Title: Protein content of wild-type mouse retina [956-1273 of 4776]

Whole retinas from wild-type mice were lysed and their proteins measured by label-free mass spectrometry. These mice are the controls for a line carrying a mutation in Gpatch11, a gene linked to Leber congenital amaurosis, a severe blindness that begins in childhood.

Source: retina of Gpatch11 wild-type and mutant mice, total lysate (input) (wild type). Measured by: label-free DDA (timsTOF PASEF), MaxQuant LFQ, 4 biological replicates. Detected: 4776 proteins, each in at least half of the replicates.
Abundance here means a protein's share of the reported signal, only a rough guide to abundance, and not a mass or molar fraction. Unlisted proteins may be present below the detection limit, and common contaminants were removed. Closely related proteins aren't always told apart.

• Akr1e2, 1,5-anhydro-D-fructose reductase — 0.015%
• Coro1c, Coronin-1C — 0.015%
• Gnat2, Guanine nucleotide-binding protein G(t) subunit alpha-2 — 0.015%
• Rab10, Ras-related protein Rab-10 — 0.015%
• Cltb, Clathrin light chain B — 0.015%
• Prmt1, Protein arginine N-methyltransferase 1 — 0.015%
• Hagh, Hydroxyacylglutathione hydrolase, mitochondrial — 0.015%
• Prpf8, Pre-mRNA-processing-splicing factor 8 — 0.015%
• Dnmt3a, DNA (cytosine-5)-methyltransferase 3A — 0.015%
• Fkbp3, Peptidyl-prolyl cis-trans isomerase FKBP3 — 0.015%
• Ndufa11, NADH dehydrogenase [ubiquinone] 1 alpha subcomplex subunit 11 — 0.015%
• Bub3, Mitotic checkpoint protein BUB3 — 0.015%
• Rab18, Ras-related protein Rab-18 — 0.015%
• Tpd52, Tumor protein D52 — 0.015%
• Rpl32, Large ribosomal subunit protein eL32 — 0.015%
• Ppp1cb, Serine/threonine-protein phosphatase PP1-beta catalytic subunit — 0.015%
• Rps15, Small ribosomal subunit protein uS19 — 0.015%
• Ndufa7, NADH dehydrogenase [ubiquinone] 1 alpha subcomplex subunit 7 — 0.015%
• Bcat1, Branched-chain-amino-acid aminotransferase, cytosolic — 0.015%
• Oat, Ornithine aminotransferase, mitochondrial — 0.015%
• Pitpna, Phosphatidylinositol transfer protein alpha isoform — 0.015%
• Dlg4, Disks large homolog 4 — 0.015%
• Rpl10/Rpl10l, Large ribosomal subunit protein uL16 — 0.015%
• Ddost, Dolichyl-diphosphooligosaccharide--protein glycosyltransferase 48 kDa subunit — 0.015%
• Inpp1, Inositol polyphosphate 1-phosphatase — 0.015%
• Myo5a, Unconventional myosin-Va — 0.015%
• Cpsf6, Cleavage and polyadenylation specificity factor subunit 6 — 0.015%
• Stx12, Syntaxin-12 — 0.015%
• Psmd1, 26S proteasome non-ATPase regulatory subunit 1 — 0.015%
• Safb, Scaffold attachment factor B1 — 0.015%
• Fam3c, Protein FAM3C — 0.015%
• Vapb, Vesicle-associated membrane protein-associated protein B — 0.015%
• Ppm1a, Protein phosphatase 1A — 0.015%
• Scp2, Sterol carrier protein 2 — 0.015%
• Add3, Class II aldolase/adducin N-terminal domain-containing protein — 0.015%
• Gdap1, Ganglioside-induced differentiation-associated protein 1 — 0.015%
• Slmap, Sarcolemmal membrane-associated protein — 0.015%
• Tmem109, Voltage-gated monoatomic cation channel TMEM109 — 0.014%
• Smu1, WD40 repeat-containing protein SMU1 — 0.014%
• Thumpd1, THUMP domain-containing protein 1 — 0.014%
• Hk2, Hexokinase-2 — 0.014%
• Map7, Ensconsin — 0.014%
• Slc1a2, Excitatory amino acid transporter 2 — 0.014%
• Nop56, Nucleolar protein 56 — 0.014%
• Thrap3, Thyroid hormone receptor-associated protein 3 — 0.014%
• Ipo5, Importin-5 — 0.014%
• Znf512, Zinc finger protein 512 — 0.014%
• Gphn, Gephyrin — 0.014%
• Auh, Methylglutaconyl-CoA hydratase, mitochondrial — 0.014%
• Sh3bgrl2, SH3 domain-binding glutamic acid-rich-like protein 2 — 0.014%
• Rab6b, Ras-related protein Rab-6B — 0.014%
• Impg1, Interphotoreceptor matrix proteoglycan 1 — 0.014%
• Aars1, Alanine--tRNA ligase, cytoplasmic — 0.014%
• Gsr, Glutathione reductase, mitochondrial — 0.014%
• Hadhb, Trifunctional enzyme subunit beta, mitochondrial — 0.014%
• Rxrb, Retinoic acid receptor RXR-beta — 0.014%
• Dnajc8, DnaJ homolog subfamily C member 8 — 0.014%
• Rbx1, E3 ubiquitin-protein ligase RBX1 — 0.014%
• Rbm14, RNA-binding protein 14 — 0.014%
• Bclaf1, Bcl-2-associated transcription factor 1 — 0.014%
• Rph3a, Rabphilin-3A — 0.014%
• Gna11, Guanine nucleotide-binding protein subunit alpha-11 — 0.014%
• Heph, Hephaestin — 0.014%
• Enoph1, Enolase-phosphatase E1 — 0.014%
• Pfas, Phosphoribosylformylglycinamidine synthase — 0.014%
• Elob, Elongin-B — 0.014%
• Bzw1, eIF5-mimic protein 2 — 0.014%
• Ube2i, SUMO-conjugating enzyme UBC9 — 0.014%
• Psmc1, 26S proteasome regulatory subunit 4 — 0.014%
• Tars1, Threonine--tRNA ligase 1, cytoplasmic — 0.014%
• Ints7, Integrator complex subunit 7 — 0.014%
• Csnk2b, Casein kinase II subunit beta — 0.014%
• Hcfc1, Host cell factor 1 — 0.014%
• Lypla1, Acyl-protein thioesterase 1 — 0.014%
• Ddi2, Protein DDI1 homolog 2 — 0.014%
• Tmed2, Transmembrane emp24 domain-containing protein 2 — 0.014%
• Rpl35a, Large ribosomal subunit protein eL33 — 0.014%
• Ube2m, NEDD8-conjugating enzyme Ubc12 — 0.014%
• Acin1, Apoptotic chromatin condensation inducer in the nucleus — 0.014%
• Psmd13, 26S proteasome non-ATPase regulatory subunit 13 — 0.014%
• Dkc1, H/ACA ribonucleoprotein complex subunit DKC1 — 0.014%
• Cyb5r3, NADH-cytochrome b5 reductase 3 — 0.014%
• Smap, Small acidic protein — 0.014%
• Luc7l3, Luc7-like protein 3 — 0.014%
• Fis1, Mitochondrial fission 1 protein — 0.014%
• Rpl18a, Large ribosomal subunit protein eL20 — 0.014%
• Arf4, ADP-ribosylation factor 4 — 0.014%
• Pcmt1, Protein-L-isoaspartate(D-aspartate) O-methyltransferase — 0.014%
• G6pdx, Glucose-6-phosphate 1-dehydrogenase X — 0.014%
• Dnajc13, DnaJ heat shock protein family (Hsp40) member C13 — 0.014%
• Eif1ax, Eukaryotic translation initiation factor 1A, X-chromosomal — 0.014%
• Prpf31, U4/U6 small nuclear ribonucleoprotein Prp31 — 0.014%
• Hnrnpul1, Heterogeneous nuclear ribonucleoprotein U-like protein 1 — 0.014%
• Psmd5, 26S proteasome non-ATPase regulatory subunit 5 — 0.014%
• Rnh1, Ribonuclease inhibitor — 0.014%
• Psmc5, 26S proteasome regulatory subunit 8 — 0.014%
• Septin8, Septin-8 — 0.014%
• Prkar1a, cAMP-dependent protein kinase type I-alpha regulatory subunit — 0.014%
• Aldh7a1, Alpha-aminoadipic semialdehyde dehydrogenase — 0.014%
• Snx1, Sorting nexin-1 — 0.014%
• Aip, AH receptor-interacting protein — 0.013%
• Adprh, ADP-ribosylhydrolase ARH1 — 0.013%
• Copb1, Coatomer subunit beta — 0.013%
• Mgst3, Glutathione S-transferase 3, mitochondrial — 0.013%
• Smc1a, Structural maintenance of chromosomes protein 1A — 0.013%
• Sec61b, Protein transport protein Sec61 subunit beta — 0.013%
• Pdia4, Protein disulfide-isomerase A4 — 0.013%
• Eci1, Enoyl-CoA delta isomerase 1, mitochondrial — 0.013%
• Acsl3, Fatty acid CoA ligase Acsl3 — 0.013%
• Ccar1, Cell division cycle and apoptosis regulator protein 1 — 0.013%
• Copa, Coatomer subunit alpha — 0.013%
• Fasn, Fatty acid synthase — 0.013%
• Ahnak2, AHNAK nucleoprotein 2 — 0.013%
• Srsf11, Serine and arginine-rich splicing factor 11 — 0.013%
• Cacybp, Calcyclin-binding protein — 0.013%
• Yap1, Transcriptional coactivator YAP1 — 0.013%
• Psmd6, 26S proteasome non-ATPase regulatory subunit 6 — 0.013%
• Cadm3, Cell adhesion molecule 3 — 0.013%
• Gpr37, Prosaposin receptor GPR37 — 0.013%
• Selenbp1/Selenbp2, Methanethiol oxidase — 0.013%
• Atp2b2, Plasma membrane calcium-transporting ATPase 2 — 0.013%
• Strap, Serine-threonine kinase receptor-associated protein — 0.013%
• Cops2, COP9 signalosome complex subunit 2 — 0.013%
• Napg, Gamma-soluble NSF attachment protein — 0.013%
• Btf3l4, Transcription factor BTF3 homolog 4 — 0.013%
• Pals2, Protein PALS2 — 0.013%
• Acat2, Acetyl-CoA acetyltransferase, cytosolic — 0.013%
• Cryz, Quinone oxidoreductase — 0.013%
• Nfasc, Neurofascin — 0.013%
• Cend1, Cell cycle exit and neuronal differentiation protein 1 — 0.013%
• Hdgfl2, Hepatoma-derived growth factor-related protein 2 — 0.013%
• Ncbp1, Nuclear cap-binding protein subunit 1 — 0.013%
• Mapre1, Microtubule-associated protein RP/EB family member 1 — 0.013%
• Snx12, Sorting nexin-12 — 0.013%
• Nars1, Asparagine--tRNA ligase, cytoplasmic — 0.013%
• Ppm1b, Protein phosphatase 1B — 0.013%
• Cplx2, Complexin-2 — 0.013%
• Rpl37a, Large ribosomal subunit protein eL43 — 0.013%
• Lsm3, U6 snRNA-associated Sm-like protein LSm3 — 0.013%
• Gnas, Guanine nucleotide-binding protein G(s) subunit alpha isoforms short — 0.013%
• Psmd7, 26S proteasome non-ATPase regulatory subunit 7 — 0.013%
• Golga3, Golgin subfamily A member 3 — 0.013%
• Ranbp1, Ran-specific GTPase-activating protein — 0.013%
• Bcap31, B-cell receptor-associated protein 31 — 0.013%
• Akr7a2, Aflatoxin B1 aldehyde reductase member 2 — 0.013%
• Cisd2, CDGSH iron-sulfur domain-containing protein 2 — 0.013%
• Ptges3, Prostaglandin E synthase 3 — 0.013%
• Tollip, Toll-interacting protein — 0.013%
• Aak1, AP2-associated protein kinase 1 — 0.013%
• Ndufa6, NADH dehydrogenase [ubiquinone] 1 alpha subcomplex subunit 6 — 0.013%
• Ranbp3, Ran-binding protein 3 — 0.013%
• Gps1, COP9 signalosome complex subunit 1 — 0.013%
• Nova2, RNA-binding protein Nova-2 — 0.013%
• Psmd12, 26S proteasome non-ATPase regulatory subunit 12 — 0.012%
• Eif3f, Eukaryotic translation initiation factor 3 subunit F — 0.012%
• Ap3m2, AP-3 complex subunit mu-2 — 0.012%
• Acp1, Low molecular weight phosphotyrosine protein phosphatase — 0.012%
• Etfb, Electron transfer flavoprotein subunit beta — 0.012%
• Ppil1, Peptidyl-prolyl cis-trans isomerase-like 1 — 0.012%
• Srsf10, Serine/arginine-rich splicing factor 10 — 0.012%
• Ablim1, Actin-binding LIM protein 1 — 0.012%
• Nudc, Nuclear migration protein nudC — 0.012%
• Dgke, Diacylglycerol kinase epsilon — 0.012%
• Hip1r, Huntingtin-interacting protein 1-related protein — 0.012%
• Pgls, 6-phosphogluconolactonase — 0.012%
• Adsl, Adenylosuccinate lyase — 0.012%
• Psmb7, Proteasome subunit beta type-7 — 0.012%
• Crocc, Rootletin — 0.012%
• Ap3b2, AP-3 complex subunit beta-2 — 0.012%
• Znf207, BUB3-interacting and GLEBS motif-containing protein ZNF207 — 0.012%
• Mpc2, Mitochondrial pyruvate carrier 2 — 0.012%
• Sarm1, NAD(+) hydrolase SARM1 — 0.012%
• Cops3, COP9 signalosome complex subunit 3 — 0.012%
• Gulp1, PTB domain-containing engulfment adapter protein 1 — 0.012%, found in 3 of 4
• Cntn1, Contactin-1 — 0.012%
• Gdpd1, Lysophospholipase D GDPD1 — 0.012%
• Nop58, Nucleolar protein 58 — 0.012%
• Wdr7, WD repeat-containing protein 7 — 0.012%
• Eif1/Eif1b, Eukaryotic translation initiation factor 1 — 0.012%
• Ndufb8, NADH dehydrogenase [ubiquinone] 1 beta subcomplex subunit 8, mitochondrial — 0.012%
• Srrt, Serrate RNA effector molecule homolog — 0.012%
• Ube2v2, Ubiquitin-conjugating enzyme E2 variant 2 — 0.012%
• Crabp1, Cellular retinoic acid-binding protein 1 — 0.012%
• Smc3, Structural maintenance of chromosomes protein 3 — 0.012%
• Pdhx, Pyruvate dehydrogenase protein X component, mitochondrial — 0.012%
• Fth1, Ferritin heavy chain — 0.012%
• Nipsnap1, Protein NipSnap homolog 1 — 0.012%
• Cp, Ceruloplasmin — 0.012%
• Tmem14c, Transmembrane protein 14C — 0.012%
• Impdh2, Inosine-5'-monophosphate dehydrogenase 2 — 0.012%
• Gbe1, 1,4-alpha-glucan-branching enzyme — 0.012%
• Farsb, Phenylalanine--tRNA ligase beta subunit — 0.012%
• Gmfb, Glia maturation factor beta — 0.012%
• Acad9, Complex I assembly factor ACAD9, mitochondrial — 0.012%
• Mtnd5, NADH-ubiquinone oxidoreductase chain 5 — 0.012%
• Sdhc, Succinate dehydrogenase cytochrome b560 subunit, mitochondrial — 0.012%
• Psmc2, 26S proteasome regulatory subunit 7 — 0.012%
• Nedd4, E3 ubiquitin-protein ligase NEDD4 — 0.012%
• Reep5, Receptor expression-enhancing protein — 0.012%
• Psmd4, 26S proteasome non-ATPase regulatory subunit 4 — 0.012%
• Sgta, Small glutamine-rich tetratricopeptide repeat-containing protein alpha — 0.012%
• Dpp3, Dipeptidyl peptidase 3 — 0.012%
• Dmxl2, DmX-like protein 2 — 0.012%
• Srrm1, Serine/arginine repetitive matrix protein 1 — 0.012%
• Snrpb2, U2 small nuclear ribonucleoprotein B'' — 0.012%
• Camkv, CaM kinase-like vesicle-associated protein — 0.012%
• Abca4, Retinal-specific phospholipid-transporting ATPase ABCA4 — 0.012%
• Slc2a3, Solute carrier family 2, facilitated glucose transporter member 3 — 0.012%
• Ndufb5, NADH dehydrogenase [ubiquinone] 1 beta subcomplex subunit 5, mitochondrial — 0.012%
• Psmc6, 26S proteasome regulatory subunit 10B — 0.012%
• Tmed7, Transmembrane emp24 domain-containing protein 7 — 0.012%
• Rgs9, Regulator of G-protein signaling 9 — 0.012%
• Sec31a, Protein transport protein Sec31A — 0.012%
• Surf4, Surfeit locus protein 4 — 0.012%
• Gsta4, Glutathione S-transferase A4 — 0.012%
• Eprs1, Bifunctional glutamate/proline--tRNA ligase — 0.012%
• Ola1, Obg-like ATPase 1 — 0.012%
• Ensa, Alpha-endosulfine — 0.012%
• Caprin1, Caprin-1 — 0.012%
• Oxr1, Oxidation resistance protein 1 — 0.012%
• Myh9, Myosin-9 — 0.012%
• Map1lc3b, Microtubule-associated protein 1 light chain 3 beta — 0.012%
• Parp1, Poly [ADP-ribose] polymerase 1 — 0.012%
• Cops5, COP9 signalosome complex subunit 5 — 0.011%
• Sec14l2, SEC14-like protein 2 — 0.011%
• Tomm20, Mitochondrial import receptor subunit TOM20 homolog — 0.011%
• Kgd4, Alpha-ketoglutarate dehydrogenase component 4 — 0.011%
• Atad1, Outer mitochondrial transmembrane helix translocase — 0.011%
• Ipo7, Importin-7 — 0.011%
• Nlgn2, Neuroligin-2 — 0.011%
• Grhpr, Glyoxylate reductase/hydroxypyruvate reductase — 0.011%
• Hadha, Trifunctional enzyme subunit alpha, mitochondrial — 0.011%
• Gars1, Glycine--tRNA ligase — 0.011%
• Ndufc2, NADH dehydrogenase [ubiquinone] 1 subunit C2 — 0.011%
• Rbmx, RNA-binding motif protein, X chromosome — 0.011%
• Gucy1b1, Guanylate cyclase soluble subunit beta-1 — 0.011%
• Guca1b, Guanylyl cyclase-activating protein 2 — 0.011%
• Chd4, Chromodomain-helicase-DNA-binding protein 4 — 0.011%
• Prkacb, cAMP-dependent protein kinase catalytic subunit beta — 0.011%
• Arcn1, Coatomer subunit delta — 0.011%
• Prickle1, Prickle-like protein 1 — 0.011%, found in 3 of 4
• Aqp1, Aquaporin-1 — 0.011%
• Acaa1a/Acaa1b, 3-ketoacyl-CoA thiolase A, peroxisomal — 0.011%
• Ncald, Neurocalcin-delta — 0.011%
• Acadl, Long-chain specific acyl-CoA dehydrogenase, mitochondrial — 0.011%
• Ppp5c, Serine/threonine-protein phosphatase 5 — 0.011%
• Ppid, Peptidyl-prolyl cis-trans isomerase D — 0.011%
• Aifm1, Apoptosis-inducing factor 1, mitochondrial — 0.011%
• Thoc1, THO complex subunit 1 — 0.011%
• Psmc4, 26S proteasome regulatory subunit 6B — 0.011%
• H3-3a/H3-5, Histone H3.3 — 0.011%
• Pin1, Peptidyl-prolyl cis-trans isomerase NIMA-interacting 1 — 0.011%
• Samm50, Sorting and assembly machinery component 50 homolog — 0.011%
• Psat1, Phosphoserine aminotransferase — 0.011%
• Tpm3, Tpm3 protein — 0.011%
• Cdh2, Cadherin-2 — 0.011%
• Tecr, Very-long-chain enoyl-CoA reductase — 0.011%
• Prps1, Ribose-phosphate pyrophosphokinase 1 — 0.011%
• Fhl1, Four and a half LIM domains protein 1 — 0.011%
• Vars1, Valine--tRNA ligase — 0.011%
• Sh3bgrl3, SH3 domain-binding glutamic acid-rich-like protein 3 — 0.011%
• Gmps, GMP synthase [glutamine-hydrolyzing] — 0.011%
• Ints8, Integrator complex subunit 8 — 0.011%
• Eif2s3x, Eukaryotic translation initiation factor 2 subunit 3, X-linked — 0.011%
• Celf2, CUGBP, Elav-like family member 2 — 0.011%
• Sirpa, Tyrosine-protein phosphatase non-receptor type substrate 1 — 0.011%
• Sap18, Histone deacetylase complex subunit SAP18 — 0.011%
• Ppp2r5d, Serine/threonine-protein phosphatase 2A 56 kDa regulatory subunit — 0.011%
• Nae1, NEDD8-activating enzyme E1 regulatory subunit — 0.011%
• Anxa1, Annexin A1 — 0.011%
• Dynll1, Dynein light chain 1, cytoplasmic — 0.011%
• Mta2, Metastasis-associated protein MTA2 — 0.011%
• Chchd2, Coiled-coil-helix-coiled-coil-helix domain-containing protein 2 — 0.011%
• Rer1, Protein RER1 — 0.011%
• Pabpn1, Polyadenylate-binding protein 2 — 0.011%
• Sec23a, Protein transport protein Sec23A — 0.011%
• Hdlbp, Vigilin — 0.011%
• Kif21a, Kinesin-like protein KIF21A — 0.011%
• Aldh9a1, 4-trimethylaminobutyraldehyde dehydrogenase — 0.011%
• Chmp4b, Charged multivesicular body protein 4b — 0.011%
• Ahsa1, Activator of 90 kDa heat shock protein ATPase homolog 1 — 0.011%
• Atox1, Copper transport protein ATOX1 — 0.011%
• Vps29, Vacuolar protein sorting-associated protein 29 — 0.011%
• Rps29, Small ribosomal subunit protein uS14 — 0.011%
• Cdkn1b, Cyclin-dependent kinase inhibitor 1B — 0.011%
• Chchd3, MICOS complex subunit Mic19 — 0.011%
• Mat2b, Methionine adenosyltransferase 2 subunit beta — 0.011%
• Srp14, Signal recognition particle 14 kDa protein — 0.011%
• Ppa2, Inorganic pyrophosphatase 2, mitochondrial — 0.011%
• As3mt, Arsenite methyltransferase — 0.011%
• Psmd8, 26S proteasome non-ATPase regulatory subunit 8 — 0.011%
• Impg2, Interphotoreceptor matrix proteoglycan 2 — 0.011%
• Ddhd1, Phospholipase DDHD1 — 0.011%
• Ghitm, Growth hormone-inducible transmembrane protein — 0.011%
• Glyr1, Cytokine-like nuclear factor N-PAC — 0.011%
• Rab5b, Ras-related protein Rab-5B — 0.011%
• Mpi, Mannose-6-phosphate isomerase — 0.011%
• Lrpprc, Leucine-rich PPR motif-containing protein, mitochondrial — 0.011%
• Map1a, Microtubule-associated protein 1A — 0.011%
• Cttn, Src substrate cortactin — 0.011%
• Dync1i2, Cytoplasmic dynein 1 intermediate chain 2 — 0.011%
• Dnaja1, DnaJ homolog subfamily A member 1 — 0.011%
• Abcb6, ATP-binding cassette sub-family B member 6 — 0.011%
• Lrpap1, Alpha-2-macroglobulin receptor-associated protein — 0.011%
• Kpna3, Importin subunit alpha-4 — 0.011%
• Fbxo2, F-box only protein 2 — 0.011%
• Asl, Argininosuccinate lyase — 0.01%
• Mpp4, MAGUK p55 subfamily member 4 — 0.01%
• Acsl1, Long-chain-fatty-acid--CoA ligase 1 — 0.01%
• Smarcd1, SWI/SNF-related matrix-associated actin-dependent regulator of chromatin subfamily D member 1 — 0.01%
• Prmt5, Protein arginine N-methyltransferase 5 — 0.01%
• Sumo1, Small ubiquitin-related modifier 1 — 0.01%
• Septin2, Septin-2 — 0.01%
• Myg1, MYG1 exonuclease — 0.01%
• Usp7, Ubiquitin carboxyl-terminal hydrolase 7 — 0.01%
• Cnpy2, Protein canopy homolog 2 — 0.01%
• Rheb, GTP-binding protein Rheb — 0.01%
• Septin3, Neuronal-specific septin-3 — 0.01%